## Chemicals on linoleum surfaces in office, research and teaching buildings

Cotton swabs were wiped over linoleum surfaces, mostly floors including elevator floors, in office, research and teaching buildings. The collected material was extracted with aqueous ethanol and analyzed by reversed-phase LC-MS/MS in positive mode. Floors gather residues tracked in on shoes as well as cleaning agents and the flooring material itself.

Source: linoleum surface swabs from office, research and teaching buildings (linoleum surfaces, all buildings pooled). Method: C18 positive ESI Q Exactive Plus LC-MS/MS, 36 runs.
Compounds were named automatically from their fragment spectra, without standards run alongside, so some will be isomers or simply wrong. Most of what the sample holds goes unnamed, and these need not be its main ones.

name,runs_identified_in
Azelaic acid,8/36
Urocanic acid,8/36
Dexpanthenol,3/36
Glutamic acid,3/36
Piperine,3/36
"1,4a-Dimethyl-9-oxo-7-propan-2-yl-3,4,10,10a-tetrahydro-2H-phenanthrene-1-carboxylic acid",2/36

Skin-derived urocanic acid and azelaic acid sit alongside the personal-care ingredient dexpanthenol and the pepper alkaloid piperine, which likely comes from food.